# Ms4a2, High affinity immunoglobulin epsilon receptor subunit beta, Mus musculus

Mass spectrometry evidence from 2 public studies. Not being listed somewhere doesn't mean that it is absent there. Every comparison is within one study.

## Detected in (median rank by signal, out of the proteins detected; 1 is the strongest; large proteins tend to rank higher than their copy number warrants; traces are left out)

mast cells | #1100 of 6600 (1 study)
blood basophils | #2000 of 3700 (1 study)

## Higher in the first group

cultured primary mouse mast cells | IL-4 vs untreated | 2.2-fold (n=4)
cultured primary mouse mast cells | IgE and IL-4 vs untreated | 3.4-fold (n=4)
cultured primary mouse mast cells | IL-4 and IL-33 vs untreated | 3.1-fold (n=4)
cultured primary mouse mast cells | IgE, IL-4 and IL-33 vs untreated | 3.3-fold (n=4)